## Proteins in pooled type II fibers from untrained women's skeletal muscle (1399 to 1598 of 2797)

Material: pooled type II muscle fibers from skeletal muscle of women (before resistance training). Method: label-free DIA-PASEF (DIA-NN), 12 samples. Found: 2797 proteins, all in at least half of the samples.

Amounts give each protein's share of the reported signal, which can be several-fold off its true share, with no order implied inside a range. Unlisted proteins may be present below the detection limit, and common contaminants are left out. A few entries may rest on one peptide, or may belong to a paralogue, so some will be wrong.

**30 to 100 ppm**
{"Symbol": "AARS1", "Protein name": "Alanine--tRNA ligase, cytoplasmic"}
{"Symbol": "AARSD1", "Protein name": "Alanyl-tRNA editing protein Aarsd1"}
{"Symbol": "ACBD3", "Protein name": "Golgi resident protein GCP60"}
{"Symbol": "ACSS2", "Protein name": "Acetyl-coenzyme A synthetase, cytoplasmic"}
{"Symbol": "ADK", "Protein name": "Adenosine kinase"}
{"Symbol": "AKR1C3", "Protein name": "Aldo-keto reductase family 1 member C3"}
{"Symbol": "ALPK3", "Protein name": "Alpha-protein kinase 3"}
{"Symbol": "APOC1", "Protein name": "Apolipoprotein C-I"}
{"Symbol": "ARL1", "Protein name": "ADP-ribosylation factor-like protein 1"}
{"Symbol": "ARMC1", "Protein name": "Armadillo repeat-containing protein 1"}
{"Symbol": "AS3MT", "Protein name": "Arsenite methyltransferase"}
{"Symbol": "ASS1", "Protein name": "Argininosuccinate synthase"}
{"Symbol": "BAG2", "Protein name": "BAG family molecular chaperone regulator 2"}
{"Symbol": "BAG6", "Protein name": "Large proline-rich protein BAG6"}
{"Symbol": "BAX", "Protein name": "Apoptosis regulator BAX"}
{"Symbol": "BCKDK", "Protein name": "Branched-chain alpha-ketoacid dehydrogenase kinase"}
{"Symbol": "BRCC3", "Protein name": "Lys-63-specific deubiquitinase BRCC36"}
{"Symbol": "CARM1", "Protein name": "Histone-arginine methyltransferase CARM1"}
{"Symbol": "CCT4", "Protein name": "T-complex protein 1 subunit delta"}
{"Symbol": "CCT6A", "Protein name": "T-complex protein 1 subunit zeta"}
{"Symbol": "CD44", "Protein name": "CD44 antigen"}
{"Symbol": "CDC37", "Protein name": "Hsp90 co-chaperone Cdc37"}
{"Symbol": "CENPV", "Protein name": "Centromere protein V"}
{"Symbol": "CHCHD10", "Protein name": "Coiled-coil-helix-coiled-coil-helix domain-containing protein 10, mitochondrial"}
{"Symbol": "CHP1", "Protein name": "Calcineurin B homologous protein 1"}
{"Symbol": "CLIP1", "Protein name": "CAP-Gly domain-containing linker protein 1"}
{"Symbol": "CLPB", "Protein name": "Mitochondrial disaggregase"}
{"Symbol": "CLUH", "Protein name": "Clustered mitochondria protein homolog"}
{"Symbol": "COL18A1", "Protein name": "Collagen alpha-1(XVIII) chain"}
{"Symbol": "COPZ1", "Protein name": "Coatomer subunit zeta-1"}
{"Symbol": "CSRP1", "Protein name": "Cysteine and glycine-rich protein 1"}
{"Symbol": "CTSG", "Protein name": "Cathepsin G"}
{"Symbol": "CYFIP1", "Protein name": "Cytoplasmic FMR1-interacting protein 1"}
{"Symbol": "DARS1", "Protein name": "Aspartate--tRNA ligase, cytoplasmic"}
{"Symbol": "DCAF8", "Protein name": "DDB1- and CUL4-associated factor 8"}
{"Symbol": "DCTN1", "Protein name": "Dynactin subunit 1"}
{"Symbol": "DCTN4", "Protein name": "Dynactin subunit 4"}
{"Symbol": "DCUN1D2", "Protein name": "DCN1-like protein 2"}
{"Symbol": "DCXR", "Protein name": "L-xylulose reductase"}
{"Symbol": "DDX19A", "Protein name": "ATP-dependent RNA helicase DDX19A"}
{"Symbol": "DDX19B", "Protein name": "ATP-dependent RNA helicase DDX19B"}
{"Symbol": "DEPTOR", "Protein name": "DEP domain-containing mTOR-interacting protein"}
{"Symbol": "DHRS11", "Protein name": "Dehydrogenase/reductase SDR family member 11"}
{"Symbol": "DHRS7B", "Protein name": "Dehydrogenase/reductase SDR family member 7B"}
{"Symbol": "DMTN", "Protein name": "Dematin"}
{"Symbol": "DSP", "Protein name": "Desmoplakin"}
{"Symbol": "DSTN", "Protein name": "Destrin"}
{"Symbol": "DYNC1LI1", "Protein name": "Cytoplasmic dynein 1 light intermediate chain 1"}
{"Symbol": "EDF1", "Protein name": "Endothelial differentiation-related factor 1"}
{"Symbol": "EHD1", "Protein name": "EH domain-containing protein 1"}
{"Symbol": "EIF2S1", "Protein name": "Eukaryotic translation initiation factor 2 subunit 1"}
{"Symbol": "EIF4EBP1", "Protein name": "Eukaryotic translation initiation factor 4E-binding protein 1"}
{"Symbol": "ELAVL1", "Protein name": "ELAV-like protein 1"}
{"Symbol": "EMD", "Protein name": "Emerin"}
{"Symbol": "ENAH", "Protein name": "Protein enabled homolog"}
{"Symbol": "ERAP1", "Protein name": "Endoplasmic reticulum aminopeptidase 1"}
{"Symbol": "ERO1A", "Protein name": "ERO1-like protein alpha"}
{"Symbol": "ERP44", "Protein name": "Endoplasmic reticulum resident protein 44"}
{"Symbol": "FN3KRP", "Protein name": "Ketosamine-3-kinase"}
{"Symbol": "FUBP1", "Protein name": "Far upstream element-binding protein 1"}
{"Symbol": "FUNDC2", "Protein name": "FUN14 domain-containing protein 2"}
{"Symbol": "FUS", "Protein name": "RNA-binding protein FUS"}
{"Symbol": "FXN", "Protein name": "Frataxin, mitochondrial"}
{"Symbol": "GALM", "Protein name": "Galactose mutarotase"}
{"Symbol": "GLG1", "Protein name": "Golgi apparatus protein 1"}
{"Symbol": "GLTP", "Protein name": "Glycolipid transfer protein"}
{"Symbol": "GNPDA1", "Protein name": "Glucosamine-6-phosphate deaminase 1"}
{"Symbol": "GORASP2", "Protein name": "Golgi reassembly-stacking protein 2"}
{"Symbol": "GSR", "Protein name": "Glutathione reductase, mitochondrial"}
{"Symbol": "HARS1", "Protein name": "Histidine--tRNA ligase, cytoplasmic"}
{"Symbol": "HDDC2", "Protein name": "5'-deoxynucleotidase HDDC2"}
{"Symbol": "HGH1", "Protein name": "Protein HGH1 homolog"}
{"Symbol": "HPRT1", "Protein name": "Hypoxanthine-guanine phosphoribosyltransferase"}
{"Symbol": "HSD17B10", "Protein name": "3-hydroxyacyl-CoA dehydrogenase type-2"}
{"Symbol": "HYPK", "Protein name": "Huntingtin-interacting protein K"}
{"Symbol": "IDE", "Protein name": "Insulin-degrading enzyme"}
{"Symbol": "IGHG4", "Protein name": "Immunoglobulin heavy constant gamma 4"}
{"Symbol": "IGHV3-7", "Protein name": "Immunoglobulin heavy variable 3-7"}
{"Symbol": "IL18", "Protein name": "Interleukin-18"}
{"Symbol": "ILK", "Protein name": "Scaffold protein ILK"}
{"Symbol": "KLHL31", "Protein name": "Kelch-like protein 31"}
{"Symbol": "KTN1", "Protein name": "Kinectin"}
{"Symbol": "LAMA4", "Protein name": "Laminin subunit alpha-4"}
{"Symbol": "LAMTOR3", "Protein name": "Ragulator complex protein LAMTOR3"}
{"Symbol": "LARS1", "Protein name": "Leucine--tRNA ligase, cytoplasmic"}
{"Symbol": "LDHD", "Protein name": "Probable D-lactate dehydrogenase, mitochondrial"}
{"Symbol": "LIMCH1", "Protein name": "LIM and calponin homology domains-containing protein 1"}
{"Symbol": "LNPK", "Protein name": "Endoplasmic reticulum junction formation protein lunapark"}
{"Symbol": "LPIN1", "Protein name": "Phosphatidate phosphatase LPIN1"}
{"Symbol": "LRRC47", "Protein name": "Leucine-rich repeat-containing protein 47"}
{"Symbol": "LRRFIP1", "Protein name": "Leucine-rich repeat flightless-interacting protein 1"}
{"Symbol": "MAOA", "Protein name": "Amine oxidase [flavin-containing] A"}
{"Symbol": "MAP2K4", "Protein name": "Dual specificity mitogen-activated protein kinase kinase 4"}
{"Symbol": "ME2", "Protein name": "NAD-dependent malic enzyme, mitochondrial"}
{"Symbol": "METAP2", "Protein name": "Methionine aminopeptidase 2"}
{"Symbol": "METTL26", "Protein name": "Methyltransferase-like 26"}
{"Symbol": "MFAP5", "Protein name": "Microfibrillar-associated protein 5"}
{"Symbol": "MIX23", "Protein name": "Protein MIX23"}
{"Symbol": "MME", "Protein name": "Neprilysin"}
{"Symbol": "MOCS2", "Protein name": "Molybdopterin synthase catalytic subunit"}
{"Symbol": "MRPL38", "Protein name": "Large ribosomal subunit protein mL38"}
{"Symbol": "MRPS23", "Protein name": "Small ribosomal subunit protein mS23"}
{"Symbol": "MSI2", "Protein name": "RNA-binding protein Musashi homolog 2"}
{"Symbol": "MYCBP", "Protein name": "c-Myc-binding protein"}
{"Symbol": "MYL9", "Protein name": "Myosin regulatory light polypeptide 9"}
{"Symbol": "NANS", "Protein name": "N-acetylneuraminate-9-phosphate synthase"}
{"Symbol": "NES", "Protein name": "Nestin"}
{"Symbol": "NHLRC2", "Protein name": "NHL repeat-containing protein 2"}
{"Symbol": "NT5C", "Protein name": "5'(3')-deoxyribonucleotidase, cytosolic type"}
{"Symbol": "NT5DC1", "Protein name": "5'-nucleotidase domain-containing protein 1"}
{"Symbol": "NUDC", "Protein name": "Nuclear migration protein nudC"}
{"Symbol": "NUDCD2", "Protein name": "NudC domain-containing protein 2"}
{"Symbol": "NUDT19", "Protein name": "Acyl-coenzyme A diphosphatase NUDT19"}
{"Symbol": "NUDT9", "Protein name": "ADP-ribose pyrophosphatase, mitochondrial"}
{"Symbol": "PA2G4", "Protein name": "Proliferation-associated protein 2G4"}
{"Symbol": "PAICS", "Protein name": "Bifunctional phosphoribosylaminoimidazole carboxylase/phosphoribosylaminoimidazole succinocarboxamide synthetase"}
{"Symbol": "PAK2", "Protein name": "Serine/threonine-protein kinase PAK 2"}
{"Symbol": "PCYT1A", "Protein name": "Choline-phosphate cytidylyltransferase A"}
{"Symbol": "PDCD6", "Protein name": "Programmed cell death protein 6"}
{"Symbol": "PF4", "Protein name": "Platelet factor 4"}
{"Symbol": "PFDN1", "Protein name": "Prefoldin subunit 1"}
{"Symbol": "PFDN5", "Protein name": "Prefoldin subunit 5"}
{"Symbol": "PGM2L1", "Protein name": "Glucose 1,6-bisphosphate synthase"}
{"Symbol": "PITHD1", "Protein name": "PITH domain-containing protein 1"}
{"Symbol": "PITPNB", "Protein name": "Phosphatidylinositol transfer protein beta isoform"}
{"Symbol": "PKIA", "Protein name": "cAMP-dependent protein kinase inhibitor alpha"}
{"Symbol": "PLGRKT", "Protein name": "Plasminogen receptor (KT)"}
{"Symbol": "PLN", "Protein name": "Phospholamban"}
{"Symbol": "PMVK", "Protein name": "Phosphomevalonate kinase"}
{"Symbol": "PNPT1", "Protein name": "Polyribonucleotide nucleotidyltransferase 1, mitochondrial"}
{"Symbol": "PPIL1", "Protein name": "Peptidyl-prolyl cis-trans isomerase-like 1"}
{"Symbol": "PPP1R12B", "Protein name": "Protein phosphatase 1 regulatory subunit 12B"}
{"Symbol": "PPP1R7", "Protein name": "Protein phosphatase 1 regulatory subunit 7"}
{"Symbol": "PPP3CA", "Protein name": "Protein phosphatase 3 catalytic subunit alpha"}
{"Symbol": "PRCP", "Protein name": "Lysosomal Pro-X carboxypeptidase"}
{"Symbol": "PREB", "Protein name": "Guanine nucleotide-exchange factor SEC12"}
{"Symbol": "PRKAG1", "Protein name": "5'-AMP-activated protein kinase subunit gamma-1"}
{"Symbol": "PRMT5", "Protein name": "Protein arginine N-methyltransferase 5"}
{"Symbol": "PRPSAP2", "Protein name": "Phosphoribosyl pyrophosphate synthase-associated protein 2"}
{"Symbol": "PSMC1", "Protein name": "26S proteasome regulatory subunit 4"}
{"Symbol": "PTPN11", "Protein name": "Tyrosine-protein phosphatase non-receptor type 11"}
{"Symbol": "PTRHD1", "Protein name": "Putative peptidyl-tRNA hydrolase PTRHD1"}
{"Symbol": "PYURF", "Protein name": "Protein preY, mitochondrial"}
{"Symbol": "RBM38", "Protein name": "RNA-binding protein 38"}
{"Symbol": "RCN1", "Protein name": "Reticulocalbin-1"}
{"Symbol": "RDH13", "Protein name": "Retinol dehydrogenase 13"}
{"Symbol": "RPL11", "Protein name": "Large ribosomal subunit protein uL5"}
{"Symbol": "RPL13", "Protein name": "Large ribosomal subunit protein eL13"}
{"Symbol": "RPL14", "Protein name": "Large ribosomal subunit protein eL14"}
{"Symbol": "RPL15", "Protein name": "Large ribosomal subunit protein eL15"}
{"Symbol": "RPL17", "Protein name": "Large ribosomal subunit protein uL22"}
{"Symbol": "RPL26L1", "Protein name": "Ribosomal protein uL24-like"}
{"Symbol": "RPL4", "Protein name": "Large ribosomal subunit protein uL4"}
{"Symbol": "RPL6", "Protein name": "Large ribosomal subunit protein eL6"}
{"Symbol": "RPS19", "Protein name": "Small ribosomal subunit protein eS19"}
{"Symbol": "RSU1", "Protein name": "Ras suppressor protein 1"}
{"Symbol": "S100A11", "Protein name": "Protein S100-A11"}
{"Symbol": "S100A6", "Protein name": "Protein S100-A6"}
{"Symbol": "SCARB2", "Protein name": "Lysosome membrane protein 2"}
{"Symbol": "SCN1B", "Protein name": "Sodium channel regulatory subunit beta-1"}
{"Symbol": "SCRN3", "Protein name": "Secernin-3"}
{"Symbol": "SDHC", "Protein name": "Succinate dehydrogenase cytochrome b560 subunit, mitochondrial"}
{"Symbol": "SEPTIN2", "Protein name": "Septin-2"}
{"Symbol": "SETD7", "Protein name": "Histone-lysine N-methyltransferase SETD7"}
{"Symbol": "SFPQ", "Protein name": "Splicing factor, proline- and glutamine-rich"}
{"Symbol": "SGCD", "Protein name": "Delta-sarcoglycan"}
{"Symbol": "SIAE", "Protein name": "Sialate O-acetylesterase"}
{"Symbol": "SIRT3", "Protein name": "NAD-dependent protein deacetylase sirtuin-3, mitochondrial"}
{"Symbol": "SNRPE", "Protein name": "Small nuclear ribonucleoprotein E"}
{"Symbol": "SNX3", "Protein name": "Sorting nexin-3"}
{"Symbol": "SNX5", "Protein name": "Sorting nexin-5"}
{"Symbol": "SOD3", "Protein name": "Extracellular superoxide dismutase [Cu-Zn]"}
{"Symbol": "SPTBN1", "Protein name": "Spectrin beta chain, non-erythrocytic 1"}
{"Symbol": "SRSF7", "Protein name": "Serine/arginine-rich splicing factor 7"}
{"Symbol": "SSR4", "Protein name": "Translocon-associated protein subunit delta"}
{"Symbol": "STOML2", "Protein name": "Stomatin-like protein 2, mitochondrial"}
{"Symbol": "TATDN1", "Protein name": "Deoxyribonuclease TATDN1"}
{"Symbol": "TDRD7", "Protein name": "Tudor domain-containing protein 7"}
{"Symbol": "TFG", "Protein name": "Protein TFG"}
{"Symbol": "THAP4", "Protein name": "Peroxynitrite isomerase THAP4"}
{"Symbol": "THEM6", "Protein name": "Protein THEM6"}
{"Symbol": "TIMM13", "Protein name": "Mitochondrial import inner membrane translocase subunit Tim13"}
{"Symbol": "TIMM9", "Protein name": "Mitochondrial import inner membrane translocase subunit Tim9"}
{"Symbol": "TLN2", "Protein name": "Talin-2"}
{"Symbol": "TMED7", "Protein name": "Transmembrane emp24 domain-containing protein 7"}
{"Symbol": "TMEM182", "Protein name": "Transmembrane protein 182"}
{"Symbol": "TMX3", "Protein name": "Protein disulfide-isomerase TMX3"}
{"Symbol": "TNXB", "Protein name": "Tenascin-X"}
{"Symbol": "TSFM", "Protein name": "Elongation factor Ts, mitochondrial"}
{"Symbol": "TSNAX", "Protein name": "Translin-associated protein X"}
{"Symbol": "USP9X", "Protein name": "Ubiquitin carboxyl-terminal hydrolase 9X"}
{"Symbol": "VARS1", "Protein name": "Valine--tRNA ligase"}
{"Symbol": "VBP1", "Protein name": "Prefoldin subunit 3"}
{"Symbol": "VPS29", "Protein name": "Vacuolar protein sorting-associated protein 29"}
{"Symbol": "VPS35", "Protein name": "Vacuolar protein sorting-associated protein 35"}
{"Symbol": "WDR77", "Protein name": "Methylosome protein WDR77"}
{"Symbol": "XRCC5", "Protein name": "X-ray repair cross-complementing protein 5"}
{"Symbol": "YWHAH", "Protein name": "14-3-3 protein eta"}
{"Symbol": "YWHAQ", "Protein name": "14-3-3 protein theta"}
{"Symbol": "ZNF512", "Protein name": "Zinc finger protein 512"}